Transcription elongation factor A protein-like 3 (G7Q3B9) in Macaca fascicularis

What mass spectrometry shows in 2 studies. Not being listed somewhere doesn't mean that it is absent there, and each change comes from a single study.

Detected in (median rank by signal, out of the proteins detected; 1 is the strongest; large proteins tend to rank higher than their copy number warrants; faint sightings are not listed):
cerebral cortex  no. 1600 of 5300 (1 study)
spinal cord  no. 2500 of 5200 (1 study)

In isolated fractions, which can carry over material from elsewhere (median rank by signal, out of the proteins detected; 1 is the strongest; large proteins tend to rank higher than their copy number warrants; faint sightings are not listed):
cerebral cortex, synaptosomes  no. 2100 of 7900 (1 study)